Phosphorus limitation versus nutrient-replete growth in Trichodesmium erythraeum IMS101 at 750 ppm CO2

This comparison uses Trichodesmium erythraeum IMS101 lines selected for about seven years at elevated CO2 (750 ppm). Phosphorus-limited cultures (0.25 µM phosphate, 250 nM iron) are set against replete ones (10 µM phosphate, 250 nM iron). The phosphorus-limited cultures were produced by adding iron back to cultures that had been co-limited by iron and phosphorus for about a year.

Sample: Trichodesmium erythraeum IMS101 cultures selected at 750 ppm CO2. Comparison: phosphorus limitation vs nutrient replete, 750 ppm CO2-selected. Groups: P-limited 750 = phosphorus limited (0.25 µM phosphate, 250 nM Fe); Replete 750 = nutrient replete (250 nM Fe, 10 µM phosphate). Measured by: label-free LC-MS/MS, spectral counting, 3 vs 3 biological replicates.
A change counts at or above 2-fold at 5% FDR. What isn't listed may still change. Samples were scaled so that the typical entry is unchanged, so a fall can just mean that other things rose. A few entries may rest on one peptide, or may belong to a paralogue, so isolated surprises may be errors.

Of 1906 proteins compared, 6 were higher and 7 lower in “P-limited 750” than in “Replete 750”.

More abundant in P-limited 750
  gi|113477039, response regulator receiver protein: 19x, q=0.03
  gi|113477299, hypothetical protein: 18x, q=1e-05
  gi|113477691, Ferritin and Dps: 3.9x, q=0.004
  gi|113478319, phosphonate ABC transporter periplasmic phosphonate-binding protein: 3.7x, q=0.006
  gi|113476970, hemolysin-type calcium-binding protein: 3.6x, q=0.0005
  gi|113477034, phosphate ABC transporter substrate-binding protein: 3.1x, q=0.005

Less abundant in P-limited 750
  gi|113474669, 5-methyltetrahydropteroyltriglutamate/homocysteine S-methyltransferase: 2.8x, q=0.004

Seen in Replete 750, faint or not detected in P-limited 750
  gi|113476111, methionine synthase: 3/3 replicates
  gi|113477122, DNA mismatch repair protein MutS: 3/3 replicates
  gi|113478371, dihydrobiliverdin:ferredoxin oxidoreductase: 3/3 replicates
  gi|113475235, hypothetical protein: 3/3 replicates
  gi|113476220, hypothetical protein: 3/3 replicates
  gi|113474219, engA gene product: 3/3 replicates

A response regulator receiver protein and an uncharacterized protein rise most steeply. Phosphate and phosphonate binding proteins of ABC transporters also increase, as does a ferritin/Dps-family protein. Somewhat fewer proteins were identified in the phosphorus-limited samples, so proteins seen only in the replete cultures may partly reflect lower detection.